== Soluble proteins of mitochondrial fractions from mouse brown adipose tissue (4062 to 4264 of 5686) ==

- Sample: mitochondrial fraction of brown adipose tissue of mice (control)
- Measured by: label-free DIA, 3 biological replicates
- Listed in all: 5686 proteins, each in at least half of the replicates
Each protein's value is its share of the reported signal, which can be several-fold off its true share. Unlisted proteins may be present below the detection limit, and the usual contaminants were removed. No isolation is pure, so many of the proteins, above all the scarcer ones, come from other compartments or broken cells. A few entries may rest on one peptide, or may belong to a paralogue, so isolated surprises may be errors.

rank	symbol	name	amount (ppm)	detected_in	usual_location
4062	Tcaf2	TRPM8 channel-associated factor 2	9.4	3/3	cell membrane
4063	Fam8a1	Family with sequence similarity 8, member A1	9.4	3/3	
4064	Osmr	Oncostatin-M-specific receptor subunit beta	9.4	2/3	membrane
4065	Carm1	Histone-arginine methyltransferase CARM1	9.3	3/3	nucleus and cytoplasm
4066	Atp11c	Phospholipid-transporting ATPase 11C	9.3	3/3	cell membrane and endoplasmic reticulum
4067	Fam177a1	Protein FAM177A1	9.3	3/3	
4068	Arfip2	Arfaptin-2	9.3	3/3	Golgi
4069	Stx2	Syntaxin-2	9.3	3/3	
4070	Ctsa	Lysosomal protective protein	9.3	3/3	lysosome
4071	Trappc9	Trafficking protein particle complex subunit 9	9.3	3/3	Golgi and endoplasmic reticulum
4072	Prune1	Exopolyphosphatase PRUNE1	9.3	3/3	cytoplasm and nucleus
4073	Rgl2	Ral guanine nucleotide dissociation stimulator-like 2	9.3	3/3	
4074	Myh10	Myosin-10	9.3	3/3	cell projection and lamellipodium
4075	Nif3l1	NIF3-like protein 1	9.3	3/3	cytoplasm and nucleus
4076	Mcrip2	MAPK regulated corepressor interacting protein 2	9.3	3/3	cytoplasm and stress granule
4077	Abca8b	ABC-type organic anion transporter ABCA8B	9.3	3/3	cell membrane and basolateral cell membrane
4078	Dctn3	Dynactin subunit 3	9.3	3/3	cytoplasm and cytoskeleton
4079	Appl2	DCC-interacting protein 13-beta	9.3	3/3	early endosome membrane and nucleus
4080	C2cd2l	Phospholipid transfer protein C2CD2L	9.3	3/3	endoplasmic reticulum and cell membrane
4081	Snx17	Sorting nexin-17	9.3	3/3	cytoplasm and early endosome
4082	L1cam	Neural cell adhesion molecule L1	9.3	2/3	cell membrane and cell projection
4083	H2-Eb1	H-2 class II histocompatibility antigen, I-A beta chain	9.3	3/3	
4084	Pomt1	Protein O-mannosyl-transferase 1	9.3	3/3	endoplasmic reticulum
4085	Lcmt1	Leucine carboxyl methyltransferase 1	9.3	2/3	
4086	Gnpnat1	Glucosamine 6-phosphate N-acetyltransferase	9.3	3/3	Golgi and endosome membrane
4087	Cbl	E3 ubiquitin-protein ligase CBL	9.3	3/3	cytoplasm and cell membrane
4088	Renbp	N-acylglucosamine 2-epimerase	9.3	2/3	
4089	Rnf123	E3 ubiquitin-protein ligase RNF123	9.3	3/3	cytoplasm
4090	Fam3a	Protein FAM3A	9.2	2/3	secreted
4091	Xpot	Exportin-T	9.2	3/3	nucleus and cytoplasm
4092	Ube2i	SUMO-conjugating enzyme UBC9	9.2	3/3	nucleus and cytoplasm
4093	Aldh1b1	Aldehyde dehydrogenase X, mitochondrial	9.2	3/3	mitochondrion
4094	Psmb8	Proteasome subunit beta type-8	9.2	3/3	cytoplasm and nucleus
4095	Lrrc8a	Volume-regulated anion channel subunit LRRC8A	9.2	3/3	cell membrane and lysosome
4096	Map3k4	Mitogen-activated protein kinase kinase kinase 4	9.2	3/3	cytoplasm and perinuclear region
4097	Ptpn9	Tyrosine-protein phosphatase non-receptor type 9	9.2	3/3	cytoplasm
4098	Cops7a	COP9 signalosome complex subunit 7a	9.2	3/3	cytoplasm and nucleus
4099	Glmn	Glomulin	9.2	3/3	
4100	Rngtt	mRNA-capping enzyme	9.2	3/3	nucleus
4101	Lxn	Latexin	9.2	3/3	cytoplasm
4102	Padi2	Protein-arginine deiminase type-2	9.2	3/3	cytoplasm
4103	Mink1	Misshapen-like kinase 1	9.2	3/3	
4104	Cryzl1	Quinone oxidoreductase-like protein 1	9.2	3/3	early endosome
4105	Pex11g	Peroxisomal membrane protein 11C	9.2	2/3	peroxisome
4106	Icam2	Intercellular adhesion molecule 2	9.2	3/3	membrane and cell projection
4107	Cnot7	CCR4-NOT transcription complex subunit 7	9.2	3/3	nucleus and cytoplasm
4108	Abcf1	ATP-binding cassette sub-family F member 1	9.2	3/3	cytoplasm and nucleus
4109	Tspan14	Tetraspanin-14	9.2	3/3	cell membrane
4110	Dnajc1	DnaJ homolog subfamily C member 1	9.1	3/3	endoplasmic reticulum and nucleus
4111	Irs3	Insulin receptor substrate-3	9.1	3/3	
4112	Mlxipl	Carbohydrate-responsive element-binding protein	9.1	3/3	nucleus
4113	Pdgfra	Platelet-derived growth factor receptor alpha	9.1	3/3	cell membrane and cell projection
4114	Lsg1	Large subunit GTPase 1 homolog	9.1	3/3	cytoplasm and endoplasmic reticulum
4115	Borcs6	BLOC-1-related complex subunit 6	9.1	3/3	lysosome
4116	Stbd1	Starch-binding domain-containing protein 1	9.1	3/3	preautophagosomal structure membrane and endoplasmic reticulum
4117	Cpsf3	Cleavage and polyadenylation specificity factor subunit 3	9.1	3/3	nucleus
4118	Usp19	Ubiquitin carboxyl-terminal hydrolase 19	9.1	3/3	
4119	Cacna1s	Voltage-dependent L-type calcium channel subunit alpha-1S	9.1	3/3	cell membrane and sarcolemma
4120	Dnaja4	DnaJ homolog subfamily A member 4	9.1	3/3	membrane
4121	Lgals9	Galectin-9	9.1	3/3	cytoplasm and nucleus
4122	Slk	STE20-like serine/threonine-protein kinase	9	3/3	cytoplasm
4123	Rufy3	Protein RUFY3	9	3/3	cytoplasm and endomembrane system
4124	Lmnb2	Lamin-B2	9	3/3	nucleus
4125	Zfyve1	Zinc finger FYVE domain-containing protein 1	9	3/3	Golgi and endoplasmic reticulum
4126	Tmub2	Transmembrane and ubiquitin-like domain-containing protein 2	9	2/3	membrane
4127	Nfatc1	Nuclear factor of activated T-cells c1 isoform IA-IXL	9	3/3	
4128	Zfpl1	Zinc finger protein-like 1	9	3/3	Golgi
4129	Prpf19	Pre-mRNA-processing factor 19	9	3/3	nucleus and nucleoplasm
4130	Ubl4a	Ubiquitin-like protein 4A	9	3/3	cytoplasm and cytosol
4131	Lrba	Lipopolysaccharide-responsive and beige-like anchor protein	9	3/3	
4132	Fcrls	Fc receptor-like S, scavenger receptor	9	3/3	
4133	Cdc42bpb	Serine/threonine-protein kinase MRCK beta	9	3/3	cytoplasm and cell membrane
4134	Oga	Protein O-GlcNAcase	9	3/3	cytoplasm and nucleus
4135	Rhoq	Rho-related GTP-binding protein RhoQ	9	3/3	cytoplasm and cell membrane
4136	Col4a1	Collagen alpha-1(IV) chain	9	3/3	secreted and extracellular space
4137	Ppm1f	Protein phosphatase 1F	9	3/3	
4138	Nprl2	GATOR1 complex protein NPRL2	9	2/3	lysosome
4139	Olfml3	Olfactomedin-like protein 3	8.9	2/3	secreted
4140	Sptlc1	Serine palmitoyltransferase 1	8.9	3/3	endoplasmic reticulum
4141	Gtf2b	Transcription initiation factor IIB	8.9	3/3	nucleus and chromosome
4142	Mid1ip1	Mid1-interacting protein 1	8.9	3/3	nucleus and cytoplasm
4143	Rpl37a	Large ribosomal subunit protein eL43	8.9	3/3	cytoplasm
4144	Kit	Mast/stem cell growth factor receptor Kit	8.9	3/3	cell membrane and cytoplasm
4145	Tubgcp2	Gamma-tubulin complex component 2	8.9	3/3	cytoplasm and cytoskeleton
4146	Memo1	Protein MEMO1	8.9	3/3	
4147	Txndc17	Thioredoxin domain-containing protein 17	8.9	3/3	cytoplasm
4148	Cirbp	Cold-inducible RNA-binding protein	8.9	3/3	nucleus and nucleoplasm
4149	Klhl9	Kelch-like protein 9	8.9	2/3	
4150	Ptms	Parathymosin	8.9	3/3	
4151	Nf1	Neurofibromin	8.9	3/3	nucleus and nucleolus
4152	Grtp1	Growth hormone-regulated TBC protein 1	8.9	2/3	
4153	Map6	Microtubule-associated protein 6	8.9	3/3	cytoplasm and cytoskeleton
4154	Adam17	Disintegrin and metalloproteinase domain-containing protein 17	8.9	3/3	cell membrane and secreted
4155	Myh11	Myosin-11	8.9	3/3	
4156	Far1	Fatty acyl-CoA reductase 1	8.9	3/3	peroxisome
4157	Tnfaip3	Tumor necrosis factor alpha-induced protein 3	8.9	3/3	cytoplasm and nucleus
4158	Usp7	Ubiquitin carboxyl-terminal hydrolase 7	8.9	3/3	nucleus and cytoplasm
4159	Ppp6r3	Serine/threonine-protein phosphatase 6 regulatory subunit 3	8.9	3/3	cytoplasm and nucleus
4160	Ankrd13c	Ankyrin repeat domain-containing protein 13C	8.9	3/3	endoplasmic reticulum
4161	Fam241b	Protein FAM241B	8.9	2/3	membrane
4162	Clec3b	Tetranectin	8.9	3/3	secreted
4163	Msto1	Protein misato homolog 1	8.8	3/3	mitochondrion and cytoplasm
4164	Hemk1	MTRF1L release factor glutamine methyltransferase	8.8	3/3	mitochondrion
4165	Rps6ka1	Ribosomal protein S6 kinase alpha-1	8.8	3/3	nucleus and cytoplasm
4166	Fbxo7	F-box only protein 7	8.8	3/3	cytoplasm and nucleus
4167	Stam	Signal transducing adapter molecule 1	8.8	3/3	cytoplasm and early endosome membrane
4168	Tbcb	Tubulin-folding cofactor B	8.8	3/3	cytoplasm and cytoskeleton
4169	Cyp4b1	Cytochrome P450 4B1	8.8	3/3	endoplasmic reticulum and microsome membrane
4170	Wapl	Wings apart-like protein homolog	8.8	3/3	nucleus and chromosome
4171	Bfar	Bifunctional apoptosis regulator	8.8	3/3	endoplasmic reticulum
4172	Cnn2	Calponin-2	8.8	3/3	
4173	Gltp	Glycolipid transfer protein	8.8	3/3	cytoplasm
4174	Iqsec1	IQ motif and SEC7 domain-containing protein 1	8.8	3/3	cytoplasm and nucleus
4175	Nol3	Nucleolar protein 3	8.8	3/3	cytoplasm and mitochondrion
4176	Ilf2	Interleukin enhancer-binding factor 2	8.8	3/3	nucleus and nucleolus
4177	Dgkd	Diacylglycerol kinase delta	8.8	3/3	cell membrane and membrane
4178	Frmd8	FERM domain-containing protein 8	8.8	3/3	cytoplasm and cytosol
4179	Met	Hepatocyte growth factor receptor	8.8	3/3	membrane
4180	Tmem168	Transmembrane protein 168	8.8	3/3	nucleus
4181	Slc5a3	Sodium/myo-inositol cotransporter	8.8	3/3	apical cell membrane and basolateral cell membrane
4182	Shoc2	Leucine-rich repeat protein SHOC-2	8.8	3/3	cytoplasm and nucleus
4183	Dmtn	Dematin	8.8	3/3	cytoplasm and cytosol
4184	Rbm14	RNA-binding protein 14	8.8	3/3	nucleus and nucleolus
4185	Vps54	Vacuolar protein sorting-associated protein 54	8.8	3/3	Golgi and membrane
4186	Ptpn23	Tyrosine-protein phosphatase non-receptor type 23	8.8	3/3	nucleus and cytoplasm
4187	Mettl13	eEF1A lysine and N-terminal methyltransferase	8.8	3/3	cytoplasm and nucleus
4188	Cyba	Cytochrome b-245 light chain	8.8	3/3	cell membrane
4189	Rrm1	Ribonucleoside-diphosphate reductase large subunit	8.8	3/3	cytoplasm
4190	Pttg1ip	Pituitary tumor-transforming gene 1 protein-interacting protein	8.8	3/3	cell membrane and cytoplasm
4191	Luc7l2	Putative RNA-binding protein Luc7-like 2	8.8	3/3	nucleus and nucleoplasm
4192	Aprt	Adenine phosphoribosyltransferase	8.7	3/3	cytoplasm
4193	Parp9	Protein mono-ADP-ribosyltransferase PARP9	8.7	3/3	cytoplasm and cytosol
4194	Dnajc25	DnaJ homolog subfamily C member 25	8.7	3/3	membrane
4195	Ecm1	Extracellular matrix protein 1	8.7	3/3	secreted and extracellular space
4196	Mknk1	MAP kinase-interacting serine/threonine-protein kinase 1	8.7	2/3	
4197	BC004004	Bombesin receptor-activated protein C6orf89 homolog	8.7	3/3	Golgi and cytoplasm
4198	Nisch	Nischarin	8.7	3/3	cell membrane and cytoplasm
4199	Ociad2	OCIA domain-containing protein 2	8.7	3/3	endosome and mitochondrion
4200	Stard5	StAR-related lipid transfer protein 5	8.7	3/3	
4201	Fry	Protein furry homolog	8.7	3/3	cytoplasm and cytoskeleton
4202	Slc30a7	Zinc transporter 7	8.7	3/3	Golgi and cytoplasmic vesicle
4203	Pcyt2	Ethanolamine-phosphate cytidylyltransferase	8.7	3/3	
4204	Nagk	N-acetyl-D-glucosamine kinase	8.7	3/3	
4205	Notch2	Neurogenic locus notch homolog protein 2	8.7	3/3	cell membrane and nucleus
4206	Impdh1	Inosine-5'-monophosphate dehydrogenase 1	8.7	3/3	cytoplasm and nucleus
4207	Ascc3	Activating signal cointegrator 1 complex subunit 3	8.7	3/3	nucleus and cytoplasm
4208	Sowahc	Ankyrin repeat domain-containing protein SOWAHC	8.7	3/3	
4209	Dipk2a	Divergent protein kinase domain 2A	8.7	3/3	Golgi and cytoplasmic vesicle
4210	Epn1	Epsin-1	8.7	3/3	cytoplasm and cell membrane
4211	C1qa	Complement C1q subcomponent subunit A	8.7	3/3	secreted and cell surface
4212	Wls	Protein wntless homolog	8.7	2/3	Golgi and cytoplasmic vesicle membrane
4213	Crtap	Cartilage-associated protein	8.6	3/3	secreted and extracellular space
4214	Slc30a6	Zinc transporter 6	8.6	3/3	Golgi
4215	Commd5	COMM domain-containing protein 5	8.6	3/3	nucleus and cytoplasm
4216	Eif1a	Eukaryotic translation initiation factor 1A	8.6	3/3	cytoplasm
4217	Stxbp2	Syntaxin-binding protein 2	8.6	3/3	
4218	Lsm4	U6 snRNA-associated Sm-like protein LSm4	8.6	3/3	nucleus
4219	Akap13	A-kinase anchor protein 13	8.6	3/3	cytoplasm and cytosol
4220	Ube2j2	Ubiquitin-conjugating enzyme E2 J2	8.6	3/3	endoplasmic reticulum
4221	Grwd1	Glutamate-rich WD repeat-containing protein 1	8.6	3/3	nucleus and nucleolus
4222	Ipo4	Importin-4	8.6	3/3	cytoplasm and nucleus
4223	Ndel1	Nuclear distribution protein nudE-like 1	8.6	3/3	cytoplasm and cytoskeleton
4224	Naa15	N-alpha-acetyltransferase 15, NatA auxiliary subunit	8.6	3/3	
4225	Arap3	Arf-GAP with Rho-GAP domain, ANK repeat and PH domain-containing protein 3	8.6	3/3	cytoplasm and cell membrane
4226	Tdrd3	Tudor domain-containing protein 3	8.6	3/3	cytoplasm and nucleus
4227	Atg2a	Autophagy-related protein 2 homolog A	8.6	3/3	preautophagosomal structure membrane and lipid droplet
4228	Nudt18	8-oxo-dGDP phosphatase NUDT18	8.6	3/3	
4229	Slc25a28	Mitoferrin-2	8.6	3/3	mitochondrion
4230	Dnaaf5	Dynein axonemal assembly factor 5	8.6	3/3	cytoplasm and cytoplasmic granule
4231	Sult1a1	Sulfotransferase	8.6	3/3	
4232	Ttll12	Tubulin--tyrosine ligase-like protein 12	8.6	3/3	cytoplasm and midbody
4233	Wnk1	Serine/threonine-protein kinase WNK1	8.6	3/3	cytoplasm and nucleus
4234	Cenpv	Centromere protein V	8.6	3/3	chromosome and centromere
4235	Wdr36	WD repeat domain 36	8.6	3/3	
4236	Hspb6	Heat shock protein beta-6	8.6	3/3	cytoplasm and nucleus
4237	Pals1	Protein PALS1	8.6	3/3	Golgi and cell membrane
4238	Ighg3	Ig gamma-3 chain C region	8.6	2/3	cell membrane and secreted
4239	Stk16	Serine/threonine-protein kinase 16	8.6	3/3	cytoplasm and perinuclear region
4240	Stat6	Signal transducer and transcription activator 6	8.5	3/3	cytoplasm and nucleus
4241	Zdhhc6	Palmitoyltransferase ZDHHC6	8.5	3/3	endoplasmic reticulum
4242	Jam2	Junctional adhesion molecule B	8.5	3/3	cell membrane and cell junction
4243	Cd99l2	CD99 antigen-like protein 2	8.5	3/3	cell membrane and cell junction
4244	Dip2a	Disco-interacting protein 2 homolog A	8.5	3/3	
4245	Uba6	Ubiquitin-like modifier-activating enzyme 6	8.5	3/3	
4246	Cd34	Hematopoietic progenitor cell antigen CD34	8.5	3/3	membrane
4247	Dusp23	Dual specificity protein phosphatase 23	8.5	3/3	cytoplasm and cytosol
4248	Pfdn5	Prefoldin subunit 5	8.5	3/3	nucleus
4249	Cyp2f2	Cytochrome P450 2F2	8.5	2/3	endoplasmic reticulum and microsome membrane
4250	Prkd3	Serine/threonine-protein kinase D3	8.5	3/3	cytoplasm and membrane
4251	Scamp2	Secretory carrier-associated membrane protein 2	8.5	3/3	Golgi and recycling endosome membrane
4252	Ankrd13a	Ankyrin repeat domain-containing protein 13A	8.5	3/3	cell membrane and late endosome
4253	Irgq	Immunity-related GTPase family Q protein	8.5	3/3	lysosome and cytoplasmic vesicle
4254	Prmt1	Protein arginine N-methyltransferase 1	8.5	3/3	nucleus and nucleoplasm
4255	Cd274	Programmed cell death 1 ligand 1	8.5	3/3	cell membrane and early endosome membrane
4256	Akr1b8	Aldose reductase-related protein 2	8.4	3/3	cytoplasm
4257	Stxbp5	Syntaxin-binding protein 5	8.4	3/3	cytoplasm and cell membrane
4258	Daglb	Diacylglycerol lipase-beta	8.4	3/3	cell membrane
4259	Tnfaip8	Tumor necrosis factor alpha-induced protein 8	8.4	3/3	cytoplasm
4260	Man1a1	Mannosyl-oligosaccharide 1,2-alpha-mannosidase IA	8.4	3/3	Golgi
4261	Fkbp15	FK506-binding protein 15	8.4	3/3	cytoplasm and cell projection
4262	Cdc42ep4	Cdc42 effector protein 4	8.4	3/3	endomembrane system and cytoplasm
4263	F5	Coagulation factor V	8.4	3/3	secreted
4264	Anapc4	Anaphase-promoting complex subunit 4	8.4	3/3	nucleus